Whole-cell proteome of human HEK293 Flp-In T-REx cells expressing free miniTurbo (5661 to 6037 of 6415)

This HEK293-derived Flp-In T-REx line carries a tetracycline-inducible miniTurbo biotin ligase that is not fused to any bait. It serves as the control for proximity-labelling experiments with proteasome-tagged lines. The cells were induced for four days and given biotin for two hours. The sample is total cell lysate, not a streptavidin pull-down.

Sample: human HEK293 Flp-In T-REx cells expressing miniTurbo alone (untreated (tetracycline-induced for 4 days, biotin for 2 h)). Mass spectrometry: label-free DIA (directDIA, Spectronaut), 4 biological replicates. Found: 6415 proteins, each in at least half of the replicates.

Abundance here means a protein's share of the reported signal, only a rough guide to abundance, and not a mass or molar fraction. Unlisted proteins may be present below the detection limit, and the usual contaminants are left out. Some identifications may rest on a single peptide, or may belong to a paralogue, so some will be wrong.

rank	gene_name	name	share (ppm)	detected_in
5661	USP3	Ubiquitin carboxyl-terminal hydrolase 3	28	4/4
5662	TSC1	Hamartin	28	4/4
5663	GARRE1	Granule associated Rac and RHOG effector protein 1	28	4/4
5664	PSTPIP2	Proline-serine-threonine phosphatase-interacting protein 2	28	4/4
5665	RAB38	Ras-related protein Rab-38	28	4/4
5666	PLXNA1	Plexin-A1	28	4/4
5667	NKX2-4	Homeobox protein Nkx-2.4	28	4/4
5668	SPRYD7	SPRY domain-containing protein 7	28	4/4
5669	HERC1	Probable E3 ubiquitin-protein ligase HERC1	28	4/4
5670	MCAM	Cell surface glycoprotein MUC18	28	4/4
5671	TUT4	Terminal uridylyltransferase 4	28	4/4
5672	ZNF691	Zinc finger protein 691	28	4/4
5673	AIFM2	Ferroptosis suppressor protein 1	28	4/4
5674	EPB41L5	Band 4.1-like protein 5	28	4/4
5675	PLCH1	1-phosphatidylinositol 4,5-bisphosphate phosphodiesterase eta-1	28	4/4
5676	PLPP3	Phospholipid phosphatase 3	28	4/4
5677	CHD7	Chromodomain-helicase-DNA-binding protein 7	28	4/4
5678	GLCCI1	Glucocorticoid-induced transcript 1 protein	28	4/4
5679	SH3BP1	SH3 domain-binding protein 1	28	4/4
5680	YJU2	Splicing factor YJU2	28	4/4
5681	ARHGAP35	Rho GTPase-activating protein 35	28	4/4
5682	UNC119	Protein unc-119 homolog A	28	4/4
5683	NFATC4	Nuclear factor of activated T-cells, cytoplasmic 4	28	4/4
5684	PMS2	Mismatch repair endonuclease PMS2	28	4/4
5685	SP3	Transcription factor Sp3	28	4/4
5686	ERBB2	Receptor tyrosine-protein kinase erbB-2	28	4/4
5687	SMCR8	Guanine nucleotide exchange protein SMCR8	28	4/4
5688	AGPAT4	1-acyl-sn-glycerol-3-phosphate acyltransferase delta	28	4/4
5689	KDM2A	Lysine-specific demethylase 2A	28	4/4
5690	IQGAP3	Ras GTPase-activating-like protein IQGAP3	28	4/4
5691	RAPGEF1	Rap guanine nucleotide exchange factor 1	28	4/4
5692	LRRC8C	Volume-regulated anion channel subunit LRRC8C	28	4/4
5693	TUBGCP5	Gamma-tubulin complex component 5	28	4/4
5694	BBS4	BBSome complex member BBS4	28	4/4
5695	INTS8	Integrator complex subunit 8	28	4/4
5696	SH2D4A	SH2 domain-containing protein 4A	28	4/4
5697	CDC42BPA	Serine/threonine-protein kinase MRCK alpha	28	4/4
5698	SETMAR	Histone-lysine N-methyltransferase SETMAR	28	4/4
5699	H1-4	Histone H1.4	28	4/4
5700	GPS2	G protein pathway suppressor 2	28	4/4
5701	ATF7	Cyclic AMP-dependent transcription factor ATF-7	28	4/4
5702	FBXO30	F-box only protein 30	27	4/4
5703	SELENOS	Selenoprotein S	27	4/4
5704	KIF20A	Kinesin-like protein KIF20A	27	4/4
5705	TOP2B	DNA topoisomerase 2-beta	27	4/4
5706	GSTT2B	Glutathione S-transferase theta-2B	27	3/4
5707	INPP5B	Type II inositol 1,4,5-trisphosphate 5-phosphatase	27	4/4
5708	CFAP97	Cilia- and flagella-associated protein 97	27	4/4
5709	MTUS1	Microtubule-associated tumor suppressor 1	27	4/4
5710	SHPRH	E3 ubiquitin-protein ligase SHPRH	27	4/4
5711	ZNF48	Zinc finger protein 48	27	4/4
5712	TRMT61B	tRNA (adenine(58)-N(1))-methyltransferase, mitochondrial	27	4/4
5713	DVL1	Segment polarity protein dishevelled homolog DVL-1	27	4/4
5714	OPTN	Optineurin	27	4/4
5715	KIF3B	Kinesin-like protein KIF3B	27	4/4
5716	BLOC1S6	Biogenesis of lysosome-related organelles complex 1 subunit 6	27	4/4
5717	MLKL	Mixed lineage kinase domain-like protein	27	4/4
5718	AP4B1	AP-4 complex subunit beta-1	27	4/4
5719	CACNA2D1	Voltage-dependent calcium channel subunit alpha-2/delta-1	27	4/4
5720	HEATR5A	HEAT repeat-containing protein 5A	27	4/4
5721	MYCBP2	E3 ubiquitin-protein ligase MYCBP2	27	4/4
5722	ARHGEF10	Rho guanine nucleotide exchange factor 10	27	4/4
5723	STK10	Serine/threonine-protein kinase 10	27	4/4
5724	PLEKHA1	Pleckstrin homology domain-containing family A member 1	27	4/4
5725	OGDHL	2-oxoglutarate dehydrogenase-like, mitochondrial	27	3/4
5726	CASC3	Protein CASC3	27	4/4
5727	ARHGEF12	Rho guanine nucleotide exchange factor 12	27	4/4
5728	DAPK3	Death-associated protein kinase 3	27	4/4
5729	FYCO1	FYVE and coiled-coil domain-containing protein 1	27	4/4
5730	UACA	Uveal autoantigen with coiled-coil domains and ankyrin repeats	27	4/4
5731	CENPX	Centromere protein X	27	4/4
5732	TCF3	Transcription factor E2-alpha	27	4/4
5733	SPHK2	Sphingosine kinase 2	27	4/4
5734	ESS2	Splicing factor ESS-2 homolog	27	4/4
5735	MTERF4	Transcription termination factor 4, mitochondrial	27	4/4
5736	SPAG1	Sperm-associated antigen 1	27	4/4
5737	CLMN	Calmin	27	4/4
5738	RAD17	Cell cycle checkpoint protein RAD17	27	4/4
5739	ITPKC	Inositol-trisphosphate 3-kinase C	27	4/4
5740	MPRIP	Myosin phosphatase Rho-interacting protein	27	4/4
5741	PTP4A1	Protein tyrosine phosphatase type IVA 1	26	4/4
5742	NEIL2	Endonuclease 8-like 2	26	4/4
5743	SFMBT2	Scm-like with four MBT domains protein 2	26	3/4
5744	MCRS1	Microspherule protein 1	26	4/4
5745	IFT70A/IFT70B	Intraflagellar transport protein 70A	26	4/4
5746	CYLD	Ubiquitin carboxyl-terminal hydrolase CYLD	26	4/4
5747	BPGM	Bisphosphoglycerate mutase	26	4/4
5748	CHD3	Chromodomain-helicase-DNA-binding protein 3	26	4/4
5749	LEF1	Lymphoid enhancer-binding factor 1	26	4/4
5750	AMBRA1	Activating molecule in BECN1-regulated autophagy protein 1	26	4/4
5751	ARVCF	Splicing regulator ARVCF	26	4/4
5752	HEATR5B	HEAT repeat-containing protein 5B	26	4/4
5753	FBXO44	F-box only protein 44	26	4/4
5754	RANBP10	Ran-binding protein 10	26	4/4
5755	TRMT10A	tRNA methyltransferase 10 homolog A	26	4/4
5756	ELL	RNA polymerase II elongation factor ELL	26	4/4
5757	PLCL2	Inactive phospholipase C-like protein 2	26	4/4
5758	PAG1	Phosphoprotein associated with glycosphingolipid-enriched microdomains 1	26	4/4
5759	DHX32	Putative pre-mRNA-splicing factor ATP-dependent RNA helicase DHX32	26	4/4
5760	CFAP410	Cilia- and flagella-associated protein 410	26	4/4
5761	HECTD4	Probable E3 ubiquitin-protein ligase HECTD4	26	4/4
5762	ABL1	Tyrosine-protein kinase ABL1	26	4/4
5763	BLTP2	Bridge-like lipid transfer protein family member 2	26	4/4
5764	MON1B	Vacuolar fusion protein MON1 homolog B	26	4/4
5765	FCF1	rRNA-processing protein FCF1 homolog	26	4/4
5766	GOLGA1	Golgin subfamily A member 1	26	4/4
5767	ZKSCAN8	Zinc finger protein with KRAB and SCAN domains 8	26	4/4
5768	CREBBP	CREB-binding protein	26	4/4
5769	PHLDB3	Pleckstrin homology-like domain family B member 3	26	4/4
5770	ZFAND3	AN1-type zinc finger protein 3	26	4/4
5771	AAK1	AP2-associated protein kinase 1	26	4/4
5772	HECA	Headcase protein homolog	26	4/4
5773	ERCC4	DNA repair endonuclease XPF	26	4/4
5774	DCAF5	DDB1- and CUL4-associated factor 5	26	4/4
5775	SMC6	Structural maintenance of chromosomes protein 6	26	4/4
5776	IFT140	Intraflagellar transport protein 140 homolog	26	4/4
5777	TRPC4AP	Short transient receptor potential channel 4-associated protein	26	4/4
5778	KDM1B	Lysine-specific histone demethylase 2	26	4/4
5779	MED28	Mediator of RNA polymerase II transcription subunit 28	26	4/4
5780	CBR4	3-oxoacyl-[acyl-carrier-protein] reductase	26	4/4
5781	LRP1	Prolow-density lipoprotein receptor-related protein 1	25	4/4
5782	UBN2	Ubinuclein-2	25	4/4
5783	KLHL15	Kelch-like protein 15	25	4/4
5784	RAB11FIP5	Rab11 family-interacting protein 5	25	4/4
5785	ZBTB33	Transcriptional regulator Kaiso	25	4/4
5786	HERC4	Probable E3 ubiquitin-protein ligase HERC4	25	4/4
5787	ACTR8	Actin-related protein 8	25	4/4
5788	CAMKK1	Calcium/calmodulin-dependent protein kinase kinase 1	25	4/4
5789	FAM193A	Protein FAM193A	25	4/4
5790	MTNAP1	Mitochondrial nucleoid-associated protein 1	25	4/4
5791	NCOA3	Nuclear receptor coactivator 3	25	4/4
5792	PIMREG	Protein PIMREG	25	4/4
5793	STX2	Syntaxin-2	25	3/4
5794	GKAP1	G kinase-anchoring protein 1	25	4/4
5795	COX19	Cytochrome c oxidase assembly protein COX19	25	4/4
5796	ITPR2	Inositol 1,4,5-trisphosphate-gated calcium channel ITPR2	25	4/4
5797	OBI1	ORC ubiquitin ligase 1	25	4/4
5798	ZZEF1	Zinc finger ZZ-type and EF-hand domain-containing protein 1	25	4/4
5799	TNIP1	TNFAIP3-interacting protein 1	25	4/4
5800	CDC6	Cell division control protein 6 homolog	25	4/4
5801	MPHOSPH9	M-phase phosphoprotein 9	25	4/4
5802	ATP7B	Copper-transporting ATPase 2	25	4/4
5803	ITFG2	KICSTOR complex protein ITFG2	25	4/4
5804	AS3MT	Arsenite methyltransferase	25	4/4
5805	DENND10	DENN domain-containing protein 10	25	4/4
5806	MBIP	MAP3K12-binding inhibitory protein 1	25	4/4
5807	ZNF131	Zinc finger protein 131	25	4/4
5808	DIS3L	DIS3-like exonuclease 1	25	4/4
5809	NAT1	Arylamine N-acetyltransferase 1	25	4/4
5810	NCOR1	Nuclear receptor corepressor 1	25	4/4
5811	ZBTB9	Zinc finger and BTB domain-containing protein 9	25	4/4
5812	PXMP4	Peroxisomal membrane protein 4	25	4/4
5813	TNRC6B	Trinucleotide repeat-containing gene 6B protein	25	4/4
5814	EYA4	Protein phosphatase EYA4	25	4/4
5815	KDM3A	Lysine-specific demethylase 3A	25	4/4
5816	GRN	Progranulin	25	4/4
5817	LDOC1	Protein LDOC1	25	4/4
5818	RALBP1	RalA-binding protein 1	25	4/4
5819	DNAJB4	DnaJ homolog subfamily B member 4	25	4/4
5820	MAN1A2	Mannosyl-oligosaccharide 1,2-alpha-mannosidase IB	25	4/4
5821	ADAM15	Disintegrin and metalloproteinase domain-containing protein 15	25	4/4
5822	PRR36	Proline-rich protein 36	25	4/4
5823	BUD13	BUD13 homolog	25	4/4
5824	FAM111B	Serine protease FAM111B	25	4/4
5825	FTL	Ferritin light chain	25	3/4
5826	MBOAT2	Membrane-bound glycerophospholipid O-acyltransferase 2	25	4/4
5827	SPECC1L	Cytospin-A	25	4/4
5828	LIG4	DNA ligase 4	24	4/4
5829	CALCOCO2	Calcium-binding and coiled-coil domain-containing protein 2	24	4/4
5830	METTL25	Probable methyltransferase-like protein 25	24	4/4
5831	ECT2	Protein ECT2	24	4/4
5832	RAB4B	Ras-related protein Rab-4B	24	4/4
5833	ZNF451	E3 SUMO-protein ligase ZNF451	24	4/4
5834	MADD	MAP kinase-activating death domain protein	24	4/4
5835	PGM2L1	Glucose 1,6-bisphosphate synthase	24	4/4
5836	PPP1R3D	Protein phosphatase 1 regulatory subunit 3D	24	4/4
5837	WDR46	WD repeat-containing protein 46	24	4/4
5838	DCAF11	DDB1- and CUL4-associated factor 11	24	4/4
5839	RBM45	RNA-binding protein 45	24	4/4
5840	MKRN1	E3 ubiquitin-protein ligase makorin-1	24	4/4
5841	PPP6R2	Serine/threonine-protein phosphatase 6 regulatory subunit 2	24	4/4
5842	SP2	Transcription factor Sp2	24	4/4
5843	JADE3	Protein Jade-3	24	4/4
5844	SMARCAL1	SWI/SNF-related matrix-associated actin-dependent regulator of chromatin subfamily A-like protein 1	24	4/4
5845	ZFAND2B	AN1-type zinc finger protein 2B	24	4/4
5846	KIF13B	Kinesin-like protein KIF13B	24	4/4
5847	SHISA2	Protein shisa-2 homolog	24	4/4
5848	ZNF536	Zinc finger protein 536	24	4/4
5849	MCM10	Protein MCM10 homolog	24	4/4
5850	ELF1	ETS-related transcription factor Elf-1	24	4/4
5851	SLMAP	Sarcolemmal membrane-associated protein	24	4/4
5852	EPHA7	Ephrin type-A receptor 7	24	4/4
5853	NCOA7	Nuclear receptor coactivator 7	24	4/4
5854	ZNF592	Zinc finger protein 592	24	4/4
5855	RNF31	E3 ubiquitin-protein ligase RNF31	24	4/4
5856	BCORL1	BCL-6 corepressor-like protein 1	24	4/4
5857	OSBPL3	Oxysterol-binding protein-related protein 3	24	4/4
5858	EID1	EP300-interacting inhibitor of differentiation 1	24	4/4
5859	PATZ1	POZ-, AT hook-, and zinc finger-containing protein 1	24	4/4
5860	DMD	Dystrophin	24	4/4
5861	BCAR1	Breast cancer anti-estrogen resistance protein 1	24	4/4
5862	MYO1D	Unconventional myosin-Id	24	4/4
5863	ZNHIT6	Box C/D snoRNA protein 1	24	4/4
5864	HSF2	Heat shock factor protein 2	24	4/4
5865	FOXP1	Forkhead box protein P1	24	4/4
5866	PRR12	Proline-rich protein 12	24	4/4
5867	KDELR2	ER lumen protein-retaining receptor 2	24	4/4
5868	APPL2	DCC-interacting protein 13-beta	24	4/4
5869	SYDE1	Rho GTPase-activating protein SYDE1	24	4/4
5870	ITPRID2	Protein ITPRID2	24	4/4
5871	VEZT	Vezatin	23	4/4
5872	ARFGEF3	Brefeldin A-inhibited guanine nucleotide-exchange protein 3	23	4/4
5873	PRDM2	PR domain zinc finger protein 2	23	4/4
5874	QSER1	Glutamine and serine-rich protein 1	23	4/4
5875	ZBTB14	Zinc finger and BTB domain-containing protein 14	23	4/4
5876	AGRN	Agrin	23	4/4
5877	LDB1	LIM domain-binding protein 1	23	4/4
5878	SNX8	Sorting nexin-8	23	4/4
5879	RAB3B	Ras-related protein Rab-3B	23	4/4
5880	THAP4	Peroxynitrite isomerase THAP4	23	4/4
5881	PRMT9	Protein arginine N-methyltransferase 9	23	4/4
5882	ZNF8	Zinc finger protein 8	23	4/4
5883	NEBL	Nebulette	23	4/4
5884	MAN1B1	Endoplasmic reticulum mannosyl-oligosaccharide 1,2-alpha-mannosidase	23	4/4
5885	AKAP13	A-kinase anchor protein 13	23	4/4
5886	CDK19	Cyclin-dependent kinase 19	23	3/4
5887	CDK5RAP2	CDK5 regulatory subunit-associated protein 2	23	4/4
5888	OXR1	Oxidation resistance protein 1	23	4/4
5889	LRRC42	Leucine-rich repeat-containing protein 42	23	4/4
5890	DYNC2I1	Cytoplasmic dynein 2 intermediate chain 1	23	3/4
5891	MGA	MAX gene-associated protein	23	4/4
5892	BTN2A1	Butyrophilin subfamily 2 member A1	23	4/4
5893	SNAPC3	snRNA-activating protein complex subunit 3	23	3/4
5894	TRIM56	E3 ubiquitin-protein ligase TRIM56	23	4/4
5895	FAM234A	Protein FAM234A	23	4/4
5896	PALM2AKAP2	PALM2-AKAP2 fusion protein	23	4/4
5897	OXSM	3-oxoacyl-[acyl-carrier-protein] synthase, mitochondrial	23	4/4
5898	LIN54	Protein lin-54 homolog	23	4/4
5899	SS18L2	SS18-like protein 2	23	4/4
5900	HEXIM2	Protein HEXIM2	23	4/4
5901	CLU	Clusterin	23	4/4
5902	NEK4	Serine/threonine-protein kinase Nek4	23	3/4
5903	GALNT6	Polypeptide N-acetylgalactosaminyltransferase 6	23	4/4
5904	CYP4X1	Cytochrome P450 4X1	23	4/4
5905	MAGEF1	Melanoma-associated antigen F1	23	3/4
5906	CEP76	Centrosomal protein of 76 kDa	23	4/4
5907	EGFL7	Epidermal growth factor-like protein 7	23	4/4
5908	C15orf39	Uncharacterized protein C15orf39	23	4/4
5909	FOXO1	Forkhead box protein O1	23	4/4
5910	KIAA1671	Uncharacterized protein KIAA1671	23	4/4
5911	CPTP	Ceramide-1-phosphate transfer protein	22	4/4
5912	ALG13	UDP-N-acetylglucosamine transferase subunit ALG13	22	4/4
5913	DOCK1	Dedicator of cytokinesis protein 1	22	4/4
5914	CEP290	Centrosomal protein of 290 kDa	22	4/4
5915	CEP192	Centrosomal protein of 192 kDa	22	4/4
5916	ARSA	Arylsulfatase A	22	4/4
5917	DEPDC1B	DEP domain-containing protein 1B	22	3/4
5918	ATF6	Cyclic AMP-dependent transcription factor ATF-6 alpha	22	4/4
5919	CHN1	N-chimaerin	22	4/4
5920	WDSUB1	WD repeat, SAM and U-box domain-containing protein 1	22	4/4
5921	FAM76B	Protein FAM76B	22	4/4
5922	CTSV	Cathepsin L2	22	4/4
5923	ZFP36L2	mRNA decay activator protein ZFP36L2	22	4/4
5924	ISG20L2	Interferon-stimulated 20 kDa exonuclease-like 2	22	4/4
5925	CPEB4	Cytoplasmic polyadenylation element-binding protein 4	22	4/4
5926	N4BP2	NEDD4-binding protein 2	22	3/4
5927	STK33	Serine/threonine-protein kinase 33	22	4/4
5928	FBXO38	F-box only protein 38	22	4/4
5929	MED13L	Mediator of RNA polymerase II transcription subunit 13-like	22	3/4
5930	OSBPL10	Oxysterol-binding protein-related protein 10	22	4/4
5931	ANKH	Mineralization regulator ANKH	22	4/4
5932	CLSPN	Claspin	22	4/4
5933	SUOX	Sulfite oxidase, mitochondrial	22	4/4
5934	PBXIP1	Pre-B-cell leukemia transcription factor-interacting protein 1	22	4/4
5935	ARHGAP21	Rho GTPase-activating protein 21	22	4/4
5936	PDZD8	PDZ domain-containing protein 8	22	4/4
5937	FBXL19	F-box/LRR-repeat protein 19	22	4/4
5938	SPIRE1	Protein spire homolog 1	22	4/4
5939	RTTN	Rotatin	22	4/4
5940	CREB5	Cyclic AMP-responsive element-binding protein 5	21	4/4
5941	KNL1	Outer kinetochore KNL1 complex subunit KNL1	21	4/4
5942	ANXA1	Annexin A1	21	4/4
5943	SLC26A2	Sulfate transporter	21	4/4
5944	SENP6	Sentrin-specific protease 6	21	4/4
5945	NOMO1	BOS complex subunit NOMO1	21	4/4
5946	OTUB2	Ubiquitin thioesterase OTUB2	21	4/4
5947	TPGS1	Tubulin polyglutamylase complex subunit 1	21	4/4
5948	DOP1B	Protein DOP1B	21	4/4
5949	FOXP4	Forkhead box protein P4	21	4/4
5950	STK17B	Serine/threonine-protein kinase 17B	21	4/4
5951	MRTFB	Myocardin-related transcription factor B	21	4/4
5952	PSEN2	Presenilin-2	21	4/4
5953	CEP72	Centrosomal protein of 72 kDa	21	4/4
5954	TNRC6A	Trinucleotide repeat-containing gene 6A protein	21	4/4
5955	TCF12	Transcription factor 12	21	4/4
5956	FPGS	Folylpolyglutamate synthase, mitochondrial	21	4/4
5957	MB21D2	Nucleotidyltransferase MB21D2	21	4/4
5958	WDR89	WD repeat-containing protein 89	21	4/4
5959	RBM20	RNA-binding protein 20	21	4/4
5960	S100A9	Protein S100-A9	21	4/4
5961	BAZ2A	Bromodomain adjacent to zinc finger domain protein 2A	21	4/4
5962	TECPR1	Tectonin beta-propeller repeat-containing protein 1	21	4/4
5963	NOL3	Nucleolar protein 3	21	4/4
5964	UBTD2	Ubiquitin domain-containing protein 2	21	3/4
5965	DOP1A	Protein DOP1A	21	4/4
5966	RAB33B	Ras-related protein Rab-33B	21	4/4
5967	PIGN	GPI ethanolamine phosphate transferase 1	21	4/4
5968	VPS13A	Intermembrane lipid transfer protein VPS13A	21	4/4
5969	CACHD1	VWFA and cache domain-containing protein 1	21	4/4
5970	LIMD2	LIM domain-containing protein 2	21	4/4
5971	HMGXB4	HMG domain-containing protein 4	21	4/4
5972	TBC1D22B	TBC1 domain family member 22B	21	4/4
5973	SRGAP1	SLIT-ROBO Rho GTPase-activating protein 1	21	4/4
5974	KAT6A	Histone acetyltransferase KAT6A	20	4/4
5975	CD44	CD44 antigen	20	4/4
5976	VEZF1	Vascular endothelial zinc finger 1	20	4/4
5977	MUS81	Structure-specific endonuclease subunit MUS81	20	4/4
5978	CSNK1G3	Casein kinase I isoform gamma-3	20	4/4
5979	EVL	Ena/VASP-like protein	20	4/4
5980	RAD51	DNA repair protein RAD51 homolog 1	20	4/4
5981	WDR74	WD repeat-containing protein 74	20	3/4
5982	ZNF644	Zinc finger protein 644	20	4/4
5983	KANK2	KN motif and ankyrin repeat domain-containing protein 2	20	4/4
5984	NEPRO	Nucleolus and neural progenitor protein	20	4/4
5985	SIPA1L3	Signal-induced proliferation-associated 1-like protein 3	20	4/4
5986	GIGYF1	GRB10-interacting GYF protein 1	20	4/4
5987	RIPK2	Receptor-interacting serine/threonine-protein kinase 2	20	4/4
5988	SETX	Probable helicase senataxin	20	4/4
5989	C2orf69	Mitochondrial protein C2orf69	20	4/4
5990	PLCB1	1-phosphatidylinositol 4,5-bisphosphate phosphodiesterase beta-1	20	4/4
5991	COBLL1	Cordon-bleu protein-like 1	20	4/4
5992	RAB11FIP2	Rab11 family-interacting protein 2	20	4/4
5993	ELP5	Elongator complex protein 5	20	4/4
5994	MYO9A	Unconventional myosin-IXa	20	4/4
5995	PAPOLG	Poly(A) polymerase gamma	20	4/4
5996	NR2C1	Nuclear receptor subfamily 2 group C member 1	20	4/4
5997	LMO7	LIM domain only protein 7	20	4/4
5998	RREB1	Ras-responsive element-binding protein 1	20	4/4
5999	BIRC5	Baculoviral IAP repeat-containing protein 5	20	4/4
6000	LATS1	Serine/threonine-protein kinase LATS1	20	4/4
6001	CEP170B	Centrosomal protein of 170 kDa protein B	20	4/4
6002	USP25	Ubiquitin carboxyl-terminal hydrolase 25	20	3/4
6003	SZT2	KICSTOR complex protein SZT2	20	4/4
6004	ARV1	Protein ARV1	20	4/4
6005	TANGO6	Transport and Golgi organization protein 6 homolog	20	4/4
6006	WDR83	WD repeat domain-containing protein 83	20	4/4
6007	RB1CC1	RB1-inducible coiled-coil protein 1	20	4/4
6008	MYBL2	Myb-related protein B	20	4/4
6009	TXNL4B	Thioredoxin-like protein 4B	19	4/4
6010	OFD1	Centriole and centriolar satellite protein OFD1	19	4/4
6011	ADAMTS1	A disintegrin and metalloproteinase with thrombospondin motifs 1	19	4/4
6012	MICAL3	[F-actin]-monooxygenase MICAL3	19	4/4
6013	PPP2R3C	Serine/threonine-protein phosphatase 2A regulatory subunit B'' subunit gamma	19	4/4
6014	TAF1	Transcription initiation factor TFIID subunit 1	19	4/4
6015	TAF2	Transcription initiation factor TFIID subunit 2	19	4/4
6016	MTSS2	Protein MTSS 2	19	4/4
6017	PTOV1	Prostate tumor-overexpressed gene 1 protein	19	4/4
6018	CACTIN	Splicing factor Cactin	19	4/4
6019	AP4E1	AP-4 complex subunit epsilon-1	19	4/4
6020	MTMR3	Phosphatidylinositol-3,5-bisphosphate 3-phosphatase MTMR3	19	4/4
6021	NAV1	Neuron navigator 1	19	4/4
6022	PCSK6	Proprotein convertase subtilisin/kexin type 6	19	4/4
6023	AEBP2	Zinc finger protein AEBP2	19	4/4
6024	MLLT10	Protein AF-10	19	4/4
6025	KIAA0930	Uncharacterized protein KIAA0930	19	4/4
6026	FBLIM1	Filamin-binding LIM protein 1	19	4/4
6027	SERGEF	Secretion-regulating guanine nucleotide exchange factor	19	4/4
6028	CCDC88A	Girdin	19	4/4
6029	GLYCTK	Glycerate kinase	19	3/4
6030	ZNF507	Zinc finger protein 507	19	4/4
6031	RNPC3	RNA-binding region-containing protein 3	19	3/4
6032	UBE2E2	Ubiquitin-conjugating enzyme E2 E2	19	4/4
6033	JMJD1C	Probable JmjC domain-containing histone demethylation protein 2C	19	4/4
6034	PRR14L	Protein PRR14L	19	4/4
6035	CHAF1A	Chromatin assembly factor 1 subunit A	19	4/4
6036	TNRC6C	Trinucleotide repeat-containing gene 6C protein	19	4/4
6037	ZNF511	Zinc finger protein 511	19	4/4